Title: Erythrose

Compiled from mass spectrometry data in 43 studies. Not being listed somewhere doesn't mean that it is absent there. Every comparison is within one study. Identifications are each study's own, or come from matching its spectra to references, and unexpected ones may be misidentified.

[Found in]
- blood serum (Homo sapiens) | 6 studies
- feces (Homo sapiens) | 3 studies
- liver (Mus musculus) | 2 studies
- colon contents (Mus musculus) | 2 studies
- cecal contents (Mus musculus) | 2 studies
- bulb (Allium sativum) | 1 study
- inflorescence (Arabidopsis thaliana) | 1 study
- leaf (Arabidopsis thaliana) | 1 study
- root (Arabidopsis thaliana) | 1 study
- blood plasma (Bos taurus) | 1 study
- uterine fluid (Bos taurus) | 1 study
- fruit (Eriobotrya japonica) | 1 study
- cultured cells (Escherichia coli) | 1 study
- colonized wood (Exidia glandulosa with Fagus sylvatica) | 1 study
- feces (Felis catus) | 1 study
- fruit (Fragaria x ananassa) | 1 study
- blood plasma (Homo sapiens) | 1 study
- K562 cells (Homo sapiens) | 1 study
- feces (Homo sapiens with microbial community) | 1 study
- cerebellum (Homo sapiens) | 1 study
- inferior temporal gyrus (Homo sapiens) | 1 study
- A549 cells (Homo sapiens) | 1 study
- MDA-MB-231 cells (Homo sapiens) | 1 study
- leaf (Lactuca sativa) | 1 study
- fruit (Malus domestica) | 1 study
- feces (Mus musculus) | 1 study
- kidney cortex (Mus musculus) | 1 study
- cecal contents (Mus musculus with Clostridium sporogenes) | 1 study
- feces (Mus musculus with Clostridium sporogenes) | 1 study
- blood serum (Mus musculus) | 1 study
- urine (Mus musculus) | 1 study
- embryonic liver (Mus musculus) | 1 study
- proximal small intestine contents (Mus musculus) | 1 study
- mid small intestine contents (Mus musculus) | 1 study
- leaf (Ocimum basilicum) | 1 study
- leaf (Panicum maximum) | 1 study
- fruit (Phoenix dactylifera) | 1 study
- fruit (Prunus armeniaca) | 1 study
- acorn (Quercus ilex) | 1 study
- leaf (Quercus ilex) | 1 study
- root (Quercus ilex) | 1 study
- duodenum (Rattus norvegicus) | 1 study
- ileum (Rattus norvegicus) | 1 study
- urine (Rattus norvegicus) | 1 study
- fruit (Solanum lycopersicum) | 1 study
- cultured cells (Streptococcus gordonii) | 1 study
- cultured cells (Streptococcus mutans) | 1 study
- cultured cells (Streptococcus oralis) | 1 study
- cultured cells (Toxoplasma gondii) | 1 study
- cultured cells (Trypanosoma brucei brucei) | 1 study
- feces (microbial community with Canis lupus familiaris) | 1 study

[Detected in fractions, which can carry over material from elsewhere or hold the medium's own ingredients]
- reactor water, culture medium (microbial community) | 1 study

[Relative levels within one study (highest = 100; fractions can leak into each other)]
- Quercus ilex: acorn 100, leaf 84, root 46

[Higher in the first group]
- amoxicillin vs vehicle — luminal contents of the cecum of C57BL/6 mice — 6.5× (n=6)
- amoxicillin vs vehicle — luminal contents of the colon of C57BL/6 mice — 5.5× (n=5)
- clindamycin with placebo (days 26-28) vs baseline — feces of healthy adult domestic shorthair cats — 2.8× (n=8)

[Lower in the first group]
- doxycycline (endogenous NRF2 knockdown, full-length NRF2 rescue) vs no doxycycline — human A549 lung cancer cells with doxycycline-inducible NRF2 shRNA and shRNA-resistant full-length NRF2 — 2.5× (n=4)
- A-485 vs DMSO, both with doxycycline — human A549 lung cancer cells with doxycycline-inducible NRF2 shRNA and luciferase control — 1.6× (n=4)
- 5% D-tagatose vs no D-tagatose, both with 0.2% glucose — Streptococcus gordonii DL1 cells grown in chemically defined medium with 0.2% glucose — 1.7× (n=4)

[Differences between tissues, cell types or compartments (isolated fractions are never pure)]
- root vs leaf — Quercus ilex — 2.1× lower (n=3)